**Histone RNA hairpin-binding protein (Slbp), Mus musculus [P97440]**

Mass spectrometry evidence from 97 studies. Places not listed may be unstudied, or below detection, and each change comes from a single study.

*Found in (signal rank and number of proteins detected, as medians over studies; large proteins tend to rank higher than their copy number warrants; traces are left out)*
- late 1-cell embryo; rank 160 of 5200 (2 studies, 150 to 170)
- MII oocytes; rank 240 of 5200 (3 studies, 230 to 810)
- late 2-cell embryo; rank 480 of 5200 (2 studies, 340 to 620)
- 1-cell embryo; rank 480 of 2000 (2 studies, 460 to 500)
- oocytes; rank 780 of 2800 (6 studies, 200 to 3900)
- femur; rank 1200 of 6200 (1 study)
- metaphase II oocytes; rank 620 of 1600 (1 study)
- 2-cell embryo; rank 800 of 1800 (2 studies, 670 to 940)
- forearm bone; rank 1600 of 6400 (1 study)
- oocytes and preimplantation embryos; rank 1100 of 2600 (1 study)
- pelvis; rank 1700 of 6100 (1 study)
- bone marrow inflammatory monocytes; rank 1900 of 6700 (1 study)
- T cells; rank 2000 of 7400 (1 study)
- γδT17 cells; rank 2000 of 6100 (1 study)
- mIMCD3 cells; rank 2000 of 5400 (1 study)
- activated CD4+ T cells; rank 2100 of 4600 (2 studies)
- pluripotent stem cells; rank 2700 of 7000 (1 study)
- CGR8 cells; rank 2600 of 6000 (1 study)
- induced regulatory T cells; rank 2100 of 3800 (1 study)
- T-cell blasts; rank 2400 of 4100 (1 study)
- ovary; rank 3300 of 7900 (1 study)
- retinal progenitor cells; rank 2600 of 4700 (1 study)
- MH22a cells; rank 3100 of 6300 (1 study)
- round spermatids; rank 3300 of 7000 (1 study)
- embryo head; rank 3400 of 7400 (1 study)
- spermatogonia; rank 2800 of 4600 (1 study)
- calvaria; rank 2800 of 4600 (1 study)
- embryonic stem cells; rank 3300 of 6100 (7 studies, 1200 to 4800)
- cytotoxic T cells; rank 3300 of 6000 (1 study)
- somites; rank 3700 of 7500 (1 study)
- Hoxb8 progenitor cells; rank 3000 of 4800 (1 study)
- anterior presomitic mesoderm; rank 3800 of 7500 (1 study)
- intestinal crypts; rank 2800 of 4100 (1 study)
- testis; rank 4100 of 8600 (3 studies, 3500 to 5700)
- spinal cord stem cell cultures; rank 4000 of 7700 (1 study)
- CD8+ T cells; rank 3800 of 6900 (6 studies, 2600 to 4900)
- lung tumor; rank 3100 of 4400 (1 study)
- posterior presomitic mesoderm; rank 3900 of 7400 (1 study)
- muscle stem cells; rank 3900 of 6900 (1 study)
- hematopoietic progenitor cells; rank 3900 of 6600 (1 study)
- NIH-3T3 cells; rank 4100 of 6800 (1 study)
- CD4+ T cells; rank 4200 of 7200 (4 studies, 2900 to 5100)
- lymph node T cells; rank 4200 of 7000 (1 study)
- embryonic fibroblasts; rank 4300 of 6900 (7 studies, 530 to 6100)
- IMG microglial cells; rank 4600 of 7800 (2 studies, 4300 to 4900)
- AML cells; rank 3900 of 5600 (1 study)
- Th2 cells; rank 4400 of 7100 (1 study)
- small cell lung cancer cells; rank 4000 of 5700 (1 study)
- bone marrow-derived macrophages; rank 4700 of 8000 (2 studies, 4600 to 4900)
- blood progenitor cells; rank 4900 of 8300 (1 study)
- MutuDC cells; rank 4500 of 6400 (1 study)
- spermatocytes; rank 4700 of 7000 (1 study)
- spleen; rank 5400 of 8100 (3 studies, 1900 to 5500)

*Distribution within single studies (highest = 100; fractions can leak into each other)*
- late 1-cell embryo 100, MII oocytes 66, late 2-cell embryo 23, 4-cell embryo 8, down to blastocyst 4
- fractions of neural stem cells: cytosol 100, whole 64, nucleus 28

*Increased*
- activated vs naive — primary B cells from mouse lymph nodes — quantified only in Activated control (n=3)
- LPS and IL-4 (24 h) vs naive — CD19+ B cells sorted from lymph nodes of adult C57BL/6 mice — 4-fold (n=3)
- late G1 (high phospho-Rb) vs G0/early G1 (low phospho-Rb) — activated OT-1 CD8 T cells expanded in culture from mouse lymph nodes, fixed and sorted by cell cycle phase — 3.3-fold (n=3)
- CD3/CD28 stimulation for 48 h vs not stimulated, Foxk1 knockout — CD8+ T cells from wild-type mice — 4-fold (n=4)
- 120 h vs 0 h — mouse embryonic stem cell-derived gastruloids — quantified only in 120 h (n=3)
- 6-AN/Cys@ZIF-8 (24 h) vs untreated — mouse Hepa1-6 hepatoma cells — 1.9-fold (n=4)
- Kdm5b knockout pool vs wild type — immortalized adult-derived mouse microglial (IMG) cells — 1.8-fold (n=3)
- osmotic stress (sucrose 450 mosm/L, 24 h) vs control medium, both mock transfected — mouse embryonic fibroblast (MEF) cells — 2.6-fold (n=5)
- osmotic stress (sucrose 450 mosm/L, 24 h) vs control medium, both Bpgm knockdown — mouse embryonic fibroblast (MEF) cells — 1.6-fold (n=5)
- S phase vs G1 phase — mouse NIH3T3 fibroblasts, fixed and sorted by cell cycle phase — 2.5-fold (n=4)
- postnatal day 5 vs day 2 — oocytes isolated from mouse ovaries — 5.9-fold (n=6)
- early pachytene vs zygotene spermatocytes — sorted male germ cells from mouse testis — 1.7-fold (n=3)

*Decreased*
- 4-cell embryo vs late 2-cell embryo — mouse oocytes and preimplantation embryos — 2.9-fold (n=3)
- 8-cell embryo vs 4-cell embryo — mouse oocytes and preimplantation embryos — 1.6-fold (n=3)
- Eif4a1 knockout vs wild type — splenic B cells from Cd23-cre mice activated for 24 h on CD40L-expressing feeder cells with IL-4 — 1.8-fold (n=3)
- rapamycin vs no rapamycin, both with anti-IgM + anti-CD40 + IL-4 — primary B cells from mouse lymph nodes, activated in culture — 2-fold (n=3)
- MYCi361 vs untreated, both activated — primary B cells from mouse lymph nodes — 2.6-fold (n=3)
- TLR9 ligand added vs none, in wild-type B cells stimulated with anti-IgM and anti-CD40 — splenic CD23+ B cells from mice, purified and stimulated in vitro — 1.7-fold (n=4)
- TLR9 ligand added vs none, in Rock1 knockout B cells stimulated with anti-IgM and anti-CD40 — splenic CD23+ B cells from mice, purified and stimulated in vitro — 1.6-fold (n=4)
- adenine-induced chronic kidney disease vs control diet, both vehicle-treated — tibial bone marrow of adult male C57BL/6JCrl mice — 1.5-fold (n=5)
- 24 h starvation vs untreated — cultured Kras-driven mouse cancer cells (PMXS vector control line) — 1.6-fold (n=3)
- G2 and M phase vs late G1 phase — activated OT-1 CD8 T cells expanded in culture from mouse lymph nodes, fixed and sorted by cell cycle phase — 2.4-fold (n=3)
- cycloheximide (12 h) vs untreated (12 h) — cultured early preimplantation embryos of mice — 2-fold (n=2)
- 2iL to serum/LIF for 3 days vs 2iL — mouse E14Tg2a embryonic stem cells — quantified only in 2iL ground state (n=3)
- Elp3 knockout vs control, both with 50 nM rapamycin — mouse EPP2 pancreatic cancer cells with doxycycline-induced Cas9 — 1.7-fold (n=5)
- late 2-cell embryo vs late 1-cell embryo — mouse oocytes and preimplantation embryos — 4.1-fold (n=3)
- IgE and IL-33 vs untreated — cultured primary mouse mast cells — 2-fold (n=4)
- postnatal day 15 vs day 10 — oocytes isolated from mouse ovaries — 1.6-fold (n=6)
- round spermatids vs late diplotene spermatocytes — sorted male germ cells from mouse testis — 2.1-fold (n=3)
- 4 weeks vs 1 week of age — spleen of C57BL/6J mice — 2-fold (n=10)
- 8 weeks vs 4 weeks of age — spleen of C57BL/6J mice — 1.8-fold (n=10)
- hypoxia vs normoxia, wild type — murine T cells — 1.7-fold (n=4)
- IL-1β and IL-23 (psoriatic) vs IL-7 alone (homeostatic) — in vitro-expanded IL-17-producing γδ T cells from mouse lymph nodes — 1.8-fold (n=12)

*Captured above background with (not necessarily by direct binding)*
- HA-IKZF1 wild-type pull-down vs control cells pull-down — anti-HA pull-downs from mouse B3 pre-B cells — quantified only in IKZF1 wild type (n=3)
- FLAG-Eif4a2 isoform 1 pull-down vs empty FLAG vector — anti-FLAG pull-downs from Eif4a2-knockout mouse embryonic stem cells — quantified only in Eif4a2 iso1 (n=3)

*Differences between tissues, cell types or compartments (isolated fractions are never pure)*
- Lgr5-high cells vs Lgr5-low cells — Mus musculus — 2.3-fold higher (n=12)
- nucleus vs whole cell input — mouse neural stem cells — 2.3-fold lower (n=4)
- nucleus vs cytosol — mouse neural stem cells — 3.7-fold lower (n=4)

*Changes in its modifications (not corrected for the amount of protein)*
- S111 phosphorylation (P97440): norepinephrine (30 min) vs untreated — isolated pancreatic islets of mice — 1.3-fold lower (n=3)
- S182 phosphorylation (P97440): HBSS starvation (1 h) vs fed DMEM, in ULK1-re-expressing cells — ULK1/ULK2 double knockout mouse embryonic fibroblasts — 1.7-fold lower (n=5)
- S182 phosphorylation (P97440): day 3 vs day 1 after plating, Erk1 R84H — mouse NIH3T3 cell clones stably expressing human Erk1 — 1.7-fold lower (n=3)
- S20 and/or S23 phosphorylation (P97440): TNF vs untreated, both insulin-stimulated — mouse 3T3-L1 adipocytes differentiated in culture — 2.5-fold higher (n=4)
- S20 and/or S23 phosphorylation (P97440): TNF vs untreated, both unstimulated — mouse 3T3-L1 adipocytes differentiated in culture — 2.8-fold higher (n=4)
- S7 phosphorylation (P97440): chronic insulin vs untreated, both insulin-stimulated — mouse 3T3-L1 adipocytes differentiated in culture — 1.6-fold higher (n=4)
- S7 phosphorylation (P97440): TNF vs untreated, both insulin-stimulated — mouse 3T3-L1 adipocytes differentiated in culture — 2-fold higher (n=4)
- S7 phosphorylation (P97440): TNF vs untreated, both unstimulated — mouse 3T3-L1 adipocytes differentiated in culture — 2-fold higher (n=4)
- S7 phosphorylation (P97440): Fgfr2 lacking exon 18 overexpression vs GFP — mouse NMuMG mammary epithelial cells stably expressing the indicated construct — 1.6-fold lower (n=4)
- S7 phosphorylation (P97440): Fgfr2 lacking exon 18 fused to Bicc1 vs full-length Fgfr2 fused to Bicc1 — mouse NMuMG mammary epithelial cells stably expressing the indicated construct — 1.5-fold lower (n=3)
- T62 phosphorylation (P97440): HBSS starvation (1 h) vs fed DMEM, in ULK1-re-expressing cells — ULK1/ULK2 double knockout mouse embryonic fibroblasts — 4.4-fold lower (n=5)